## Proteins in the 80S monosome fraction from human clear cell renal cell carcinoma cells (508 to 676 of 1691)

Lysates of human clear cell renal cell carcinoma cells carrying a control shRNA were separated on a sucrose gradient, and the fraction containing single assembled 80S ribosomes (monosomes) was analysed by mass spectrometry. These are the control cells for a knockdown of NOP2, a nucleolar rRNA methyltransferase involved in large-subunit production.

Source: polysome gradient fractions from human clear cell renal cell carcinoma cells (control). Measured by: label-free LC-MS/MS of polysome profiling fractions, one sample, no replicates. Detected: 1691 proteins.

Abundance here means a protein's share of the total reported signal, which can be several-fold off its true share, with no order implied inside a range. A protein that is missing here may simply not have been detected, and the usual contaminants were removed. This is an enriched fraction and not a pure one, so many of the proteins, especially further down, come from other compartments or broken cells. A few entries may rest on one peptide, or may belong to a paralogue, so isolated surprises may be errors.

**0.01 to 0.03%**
- Actin-like protein 6A (ACTL6A)  annotated in: nucleus
- Aldehyde dehydrogenase family 3 member A2 (ALDH3A2)  annotated in: microsome membrane and endoplasmic reticulum
- THO complex subunit 4 (ALYREF)  annotated in: nucleus and cytoplasm
- Annexin A11 (ANXA11)  annotated in: cytoplasm and melanosome
- AP-3 complex subunit delta-1 (AP3D1)  annotated in: cytoplasm and Golgi
- Transcription factor BTF3 (BTF3)  annotated in: cytoplasm and nucleus
- Caprin-1 (CAPRIN1)  annotated in: cytoplasm and cytoplasmic ribonucleoprotein granule
- CD59 glycoprotein (CD59)  annotated in: cell membrane and secreted
- Coatomer subunit epsilon (COPE)  annotated in: cytoplasm and Golgi
- Coronin-1C (CORO1C)  annotated in: cell membrane and cell projection
- Cleavage and polyadenylation specificity factor subunit 1 (CPSF1)  annotated in: nucleus and nucleoplasm
- Exportin-2 (CSE1L)  annotated in: cytoplasm and nucleus
- DNA damage-binding protein 1 (DDB1)  annotated in: cytoplasm and nucleus
- ATP-dependent RNA helicase DDX18 (DDX18)  annotated in: nucleus and nucleolus
- Scavenger receptor cysteine-rich domain-containing protein DMBT1 (DMBT1)  annotated in: secreted
- Dual specificity protein phosphatase 12 (DUSP12)  annotated in: nucleus and cytoplasm
- Ras GTPase-activating protein-binding protein 1 (G3BP1)  annotated in: cytoplasm and cytosol
- Neutral alpha-glucosidase AB (GANAB)  annotated in: endoplasmic reticulum and Golgi
- Heterogeneous nuclear ribonucleoprotein A0 (HNRNPA0)  annotated in: nucleus
- Heterogeneous nuclear ribonucleoprotein A/B (HNRNPAB)  annotated in: nucleus and cytoplasm
- Heterogeneous nuclear ribonucleoprotein D0 (HNRNPD)  annotated in: nucleus and cytoplasm
- Heat shock protein 105 kDa (HSPH1)  annotated in: cytoplasm
- Interferon-related developmental regulator 1 (IFRD1)
- Interferon-related developmental regulator 2 (IFRD2)
- Cytosol aminopeptidase (LAP3)  annotated in: cytoplasm
- Delta(14)-sterol reductase LBR (LBR)  annotated in: nucleus and endoplasmic reticulum
- Protein lin-7 homolog C (LIN7C)  annotated in: cell membrane and basolateral cell membrane
- Dolichyl-diphosphooligosaccharide--protein glycosyltransferase subunit MAGT1 (MAGT1)  annotated in: cell membrane and endoplasmic reticulum
- Microtubule-associated protein 4 (MAP4)  annotated in: cytoplasm and cytoskeleton
- DNA replication licensing factor MCM4 (MCM4)  annotated in: nucleus and chromosome
- DNA replication licensing factor MCM7 (MCM7)  annotated in: nucleus and chromosome
- Large ribosomal subunit protein bL12m (MRPL12)  annotated in: mitochondrion
- Large ribosomal subunit protein uL18m (MRPL18)  annotated in: mitochondrion
- Large ribosomal subunit protein uL23m (MRPL23)  annotated in: mitochondrion
- Large ribosomal subunit protein bL27m (MRPL27)  annotated in: mitochondrion
- Large ribosomal subunit protein bL28m (MRPL28)  annotated in: mitochondrion
- Large ribosomal subunit protein bL32m (MRPL32)  annotated in: mitochondrion
- Large ribosomal subunit protein mL43 (MRPL43)  annotated in: mitochondrion
- Large ribosomal subunit protein mL55 (MRPL55)  annotated in: mitochondrion
- Large ribosomal subunit protein mL63 (MRPL57)  annotated in: mitochondrion
- Small ribosomal subunit protein uS11m (MRPS11)  annotated in: mitochondrion
- Small ribosomal subunit protein uS12m (MRPS12)  annotated in: mitochondrion
- Small ribosomal subunit protein uS14m (MRPS14)  annotated in: mitochondrion
- Small ribosomal subunit protein uS17m (MRPS17)  annotated in: mitochondrion
- Cytochrome c oxidase subunit 2 (MT-CO2)  annotated in: mitochondrion
- Nucleosome assembly protein 1-like 4 (NAP1L4)  annotated in: nucleus and cytoplasm
- F-box only protein 50 (NCCRP1)  annotated in: cytoplasm
- NADH dehydrogenase [ubiquinone] 1 alpha subcomplex subunit 10, mitochondrial (NDUFA10)  annotated in: mitochondrion
- NADH dehydrogenase [ubiquinone] 1 beta subcomplex subunit 10 (NDUFB10)  annotated in: mitochondrion
- NADH dehydrogenase [ubiquinone] iron-sulfur protein 4, mitochondrial (NDUFS4)  annotated in: mitochondrion
- NADH dehydrogenase [ubiquinone] iron-sulfur protein 7, mitochondrial (NDUFS7)  annotated in: mitochondrion
- NADH dehydrogenase [ubiquinone] flavoprotein 2, mitochondrial (NDUFV2)  annotated in: mitochondrion
- Protein NipSnap homolog 1 (NIPSNAP1)  annotated in: mitochondrion
- 28S rRNA (cytosine(4447)-C(5))-methyltransferase (NOP2)  annotated in: nucleus and nucleolus
- Vesicle-fusing ATPase (NSF)  annotated in: cytoplasm
- Pescadillo homolog (PES1)  annotated in: nucleus and nucleolus
- ATP-dependent 6-phosphofructokinase, liver type (PFKL)  annotated in: cytoplasm
- PHD finger protein 6 (PHF6)  annotated in: nucleus and nucleolus
- Protein POF1B (POF1B)  annotated in: cell junction and tight junction
- Proteasome subunit beta type-6 (PSMB6)  annotated in: cytoplasm and nucleus
- Proteasome subunit beta type-7 (PSMB7)  annotated in: cytoplasm and nucleus
- 26S proteasome regulatory subunit 6A (PSMC3)  annotated in: cytoplasm and nucleus
- 26S proteasome non-ATPase regulatory subunit 6 (PSMD6)
- Serine/threonine-protein phosphatase 2A activator (PTPA)  annotated in: cytoplasm and nucleus
- Ras-related protein Rab-1A (RAB1A)  annotated in: Golgi and endoplasmic reticulum
- Histone-binding protein RBBP4 (RBBP4)  annotated in: nucleus and chromosome
- Replication factor C subunit 1 (RFC1)  annotated in: nucleus
- Protein S100-A11 (S100A11)  annotated in: cytoplasm and nucleus
- Sorting and assembly machinery component 50 homolog (SAMM50)  annotated in: mitochondrion and cytoplasm
- Splicing factor 3B subunit 2 (SF3B2)  annotated in: nucleus
- Splicing factor 3B subunit 3 (SF3B3)  annotated in: nucleus
- Sialic acid-binding Ig-like lectin 16 (SIGLEC16)  annotated in: membrane
- Mitochondrial 2-oxoglutarate/malate carrier protein (SLC25A11)  annotated in: mitochondrion
- Structural maintenance of chromosomes protein 1A (SMC1A)  annotated in: nucleus and chromosome
- Structural maintenance of chromosomes protein 2 (SMC2)  annotated in: nucleus and cytoplasm
- Serine/threonine-protein kinase SMG1 (SMG1)  annotated in: nucleus and cytoplasm
- Survival motor neuron protein (SMN1)  annotated in: nucleus and gem
- U1 small nuclear ribonucleoprotein A (SNRPA)  annotated in: nucleus
- U2 small nuclear ribonucleoprotein B'' (SNRPB2)  annotated in: nucleus
- Small nuclear ribonucleoprotein Sm D1 (SNRPD1)  annotated in: cytoplasm and cytosol
- Sequestosome-1 (SQSTM1)  annotated in: cytoplasmic vesicle and autophagosome
- Signal recognition particle subunit SRP54 (SRP54)  annotated in: nucleus and cytoplasm
- Signal recognition particle 9 kDa protein (SRP9)  annotated in: cytoplasm
- Serine/arginine-rich splicing factor 5 (SRSF5)  annotated in: nucleus
- Starch-binding domain-containing protein 1 (STBD1)  annotated in: preautophagosomal structure membrane and endoplasmic reticulum
- Treacle protein (TCOF1)  annotated in: nucleus and nucleolus
- Testis-expressed protein 10 (TEX10)  annotated in: nucleus and nucleoplasm
- Transferrin receptor protein 1 (TFRC)  annotated in: cell membrane and melanosome
- Transketolase (TKT)
- Transcription intermediary factor 1-beta (TRIM28)  annotated in: nucleus
- tRNA (adenine(58)-N(1))-methyltransferase non-catalytic subunit TRM6 (TRMT6)  annotated in: nucleus
- Cytochrome b-c1 complex subunit 7 (UQCRB)  annotated in: mitochondrion
- Protein VAC14 homolog (VAC14)  annotated in: endosome membrane and microsome membrane
- Villin-1 (VIL1)  annotated in: cytoplasm and cytoskeleton
- WD repeat-containing protein 1 (WDR1)  annotated in: cytoplasm and cytoskeleton
- 5'-3' exoribonuclease 2 (XRN2)  annotated in: nucleus and nucleolus
- Y-box-binding protein 3 (YBX3)  annotated in: cytoplasm and nucleus
- 14-3-3 protein gamma (YWHAG)  annotated in: cytoplasm and cytosol
- DBIRD complex subunit ZNF326 (ZNF326)  annotated in: nucleus
- Zinc finger protein 638 (ZNF638)  annotated in: nucleus

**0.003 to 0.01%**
- Anaphase-promoting complex subunit 5 (ANAPC5)  annotated in: nucleus and cytoplasm
- AP-2 complex subunit beta (AP2B1)  annotated in: cell membrane and membrane
- Rho guanine nucleotide exchange factor 2 (ARHGEF2)  annotated in: cytoplasm and cytoskeleton
- ATP synthase F(0) complex subunit g, mitochondrial (ATP5MG)  annotated in: mitochondrion
- V-type proton ATPase subunit B, brain isoform (ATP6V1B2)  annotated in: apical cell membrane and melanosome
- Adenylyl cyclase-associated protein 1 (CAP1)  annotated in: cell membrane
- Calpain-1 catalytic subunit (CAPN1)  annotated in: cytoplasm and cell membrane
- CCAAT/enhancer-binding protein zeta (CEBPZ)  annotated in: nucleus
- Protein cholesin (CHLSN)  annotated in: secreted
- Cytoskeleton-associated protein 4 (CKAP4)  annotated in: endoplasmic reticulum and cell membrane
- Cytochrome c oxidase subunit 4 isoform 1, mitochondrial (COX4I1)  annotated in: mitochondrion
- Casein kinase II subunit alpha' (CSNK2A2)  annotated in: nucleus and cytoplasm
- Cytochrome c1, heme protein, mitochondrial (CYC1)  annotated in: mitochondrion
- Dihydrolipoyl dehydrogenase, mitochondrial (DLD)  annotated in: mitochondrion and nucleus
- Dolichol-phosphate mannosyltransferase subunit 1 (DPM1)  annotated in: endoplasmic reticulum
- Endothelial differentiation-related factor 1 (EDF1)  annotated in: cytoplasm and nucleus
- Flap endonuclease 1 (FEN1)  annotated in: nucleus and nucleolus
- Gem-associated protein 2 (GEMIN2)  annotated in: nucleus and gem
- Gem-associated protein 5 (GEMIN5)  annotated in: nucleus and nucleoplasm
- Gamma-glutamyl hydrolase (GGH)  annotated in: secreted and extracellular space
- Guanine nucleotide-binding protein-like 3 (GNL3)  annotated in: nucleus and nucleolus
- Histone H1.5 (H1-5)  annotated in: nucleus and chromosome
- Heterogeneous nuclear ribonucleoprotein A3 (HNRNPA3)  annotated in: nucleus
- Importin-5 (IPO5)  annotated in: cytoplasm and nucleus
- RNA polymerase-associated protein LEO1 (LEO1)  annotated in: nucleus
- Luc7-like protein 3 (LUC7L3)  annotated in: nucleus
- MMS19 nucleotide excision repair protein homolog (MMS19)  annotated in: nucleus and cytoplasm
- Large ribosomal subunit protein mL53 (MRPL53)  annotated in: mitochondrion
- Small ribosomal subunit protein uS10m (MRPS10)  annotated in: mitochondrion
- Small ribosomal subunit protein mS33 (MRPS33)  annotated in: mitochondrion
- NADH-ubiquinone oxidoreductase chain 4 (MT-ND4)  annotated in: mitochondrion
- Poly(A) RNA polymerase, mitochondrial (MTPAP)  annotated in: cytoplasm and mitochondrion
- Nucleosome assembly protein 1-like 1 (NAP1L1)  annotated in: nucleus and melanosome
- RNA cytidine acetyltransferase (NAT10)  annotated in: nucleus and nucleolus
- Condensin complex subunit 1 (NCAPD2)  annotated in: nucleus and cytoplasm
- NADH dehydrogenase [ubiquinone] 1 alpha subcomplex subunit 12 (NDUFA12)  annotated in: mitochondrion
- NADH dehydrogenase [ubiquinone] 1 alpha subcomplex subunit 7 (NDUFA7)  annotated in: mitochondrion
- NADH dehydrogenase [ubiquinone] 1 beta subcomplex subunit 7 (NDUFB7)  annotated in: mitochondrion
- Nucleoside diphosphate kinase A (NME1)  annotated in: cytoplasm and nucleus
- Cleavage and polyadenylation specificity factor subunit 5 (NUDT21)  annotated in: nucleus and cytoplasm
- DNA-directed RNA polymerase II subunit RPB1 (POLR2A)  annotated in: nucleus and cytoplasm
- DNA-directed RNA polymerase II subunit RPB2 (POLR2B)  annotated in: nucleus
- Pre-mRNA-processing factor 40 homolog A (PRPF40A)  annotated in: nucleus
- Proteasome subunit alpha type-4 (PSMA4)  annotated in: cytoplasm and nucleus
- 26S proteasome non-ATPase regulatory subunit 8 (PSMD8)
- Poly(U)-binding-splicing factor PUF60 (PUF60)  annotated in: nucleus
- RNA-binding protein Raly (RALY)  annotated in: nucleus
- Ran GTPase-activating protein 1 (RANGAP1)  annotated in: cytoplasm and nucleus
- RNA-binding protein 14 (RBM14)  annotated in: nucleus and nucleolus
- RNA-binding protein 28 (RBM28)  annotated in: nucleus and nucleolus
- RNA-binding protein 39 (RBM39)  annotated in: nucleus
- Replication factor C subunit 4 (RFC4)  annotated in: nucleus
- Replication factor C subunit 5 (RFC5)  annotated in: nucleus
- Ribosome-binding protein 1 (RRBP1)  annotated in: endoplasmic reticulum
- Splicing factor 3A subunit 1 (SF3A1)  annotated in: nucleus
- Mitochondrial glutamate carrier 1 (SLC25A22)  annotated in: mitochondrion
- ADP/ATP translocase 3 (SLC25A6)  annotated in: mitochondrion and membrane
- SWI/SNF complex subunit SMARCC1 (SMARCC1)  annotated in: nucleus and cytoplasm
- Serine-threonine kinase receptor-associated protein (STRAP)  annotated in: cytoplasm and nucleus
- Dolichyl-diphosphooligosaccharide--protein glycosyltransferase subunit STT3A (STT3A)  annotated in: endoplasmic reticulum
- Transcriptional adapter 2-beta (TADA2B)  annotated in: nucleus
- DNA topoisomerase 1 (TOP1)  annotated in: nucleus and nucleolus
- Testis-specific Y-encoded-like protein 1 (TSPYL1)  annotated in: nucleus and nucleolus
- Tubulin beta-3 chain (TUBB3)  annotated in: cytoplasm and cytoskeleton
- Elongation factor Tu, mitochondrial (TUFM)  annotated in: mitochondrion
- Non-selective voltage-gated ion channel VDAC3 (VDAC3)  annotated in: mitochondrion and membrane
- WD repeat-containing protein 18 (WDR18)  annotated in: nucleus and nucleolus
- 14-3-3 protein beta/alpha (YWHAB)  annotated in: cytoplasm and melanosome
- Zinc finger RNA-binding protein (ZFR)  annotated in: nucleus and cytoplasm